B7Z4V4 cDNA FLJ50589, highly similar to Periostin in Homo sapiens

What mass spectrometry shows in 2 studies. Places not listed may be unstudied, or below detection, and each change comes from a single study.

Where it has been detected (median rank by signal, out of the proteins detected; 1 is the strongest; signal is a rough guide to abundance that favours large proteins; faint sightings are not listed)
- interventricular septum [#990 of 5400 (1 study)]
- breast [#1500 of 7300 (1 study)]

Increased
- surgically resected breast tissue from patients with triple-negative breast cancer | triple-negative breast tumor vs matched adjacent non-tumor tissue | 5.9-fold (n=9)